== ppp2r1b Protein phosphatase 2 regulatory subunit A, beta, Xenopus tropicalis ==

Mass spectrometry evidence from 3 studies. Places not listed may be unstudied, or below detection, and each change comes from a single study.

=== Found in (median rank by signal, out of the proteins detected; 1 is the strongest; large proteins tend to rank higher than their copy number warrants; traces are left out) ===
embryo	rank 110 of 1900 (1 study)
toe tip	rank 620 of 2300 (1 study)
back skin	rank 870 of 2100 (1 study)
toe tip with claw	rank 1000 of 2100 (1 study)

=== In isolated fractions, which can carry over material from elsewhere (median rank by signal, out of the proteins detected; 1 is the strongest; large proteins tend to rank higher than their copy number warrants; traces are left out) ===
skin, stratum corneum	rank 120 of 1200 (1 study)

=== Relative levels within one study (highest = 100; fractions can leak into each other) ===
toe tip 100, back skin 54, toe tip with claw 40